**Mycobacterium tuberculosis 3-oxoacyl-[acyl-carrier-protein] synthase 1 (kasA) [P9WQD9]**

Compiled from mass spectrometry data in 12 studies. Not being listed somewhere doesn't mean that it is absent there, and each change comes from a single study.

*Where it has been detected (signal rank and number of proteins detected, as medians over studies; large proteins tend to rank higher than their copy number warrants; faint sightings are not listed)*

- cultured cells — rank 55 of 2000 (11 studies, middle half 38 to 80)

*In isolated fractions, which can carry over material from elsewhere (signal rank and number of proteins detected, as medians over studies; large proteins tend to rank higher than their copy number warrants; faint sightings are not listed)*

- cultured cells, culture medium — rank 97 of 760 (2 studies, 54 to 140)

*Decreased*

- cell lysate of Mycobacterium tuberculosis clinical isolate S169 cultures | acid stress pH 4.5 vs pH 6.5 | 1.5-fold (n=3)
- culture filtrate of Mycobacterium tuberculosis clinical isolate S169 cultures | acid stress pH 4.5 vs pH 6.5 | 3.2-fold (n=3)